== Gallus gallus PHYKPL (Uncharacterized protein) ==

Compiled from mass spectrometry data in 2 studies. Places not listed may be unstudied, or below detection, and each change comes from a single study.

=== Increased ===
day 15 vs day 1 of chondrogenic culture [chondrogenic micromass cultures from chicken embryonic limb bud chondroprogenitor cells]: quantified only in Day 15 (n=3)
day 6 vs day 1 of chondrogenic culture [chondrogenic micromass cultures from chicken embryonic limb bud chondroprogenitor cells]: quantified only in Day 6 (n=3)

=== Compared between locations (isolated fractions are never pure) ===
migrasomes (trypsin) vs cell body [Gallus gallus embryo cells]: 1.5× lower (n=2)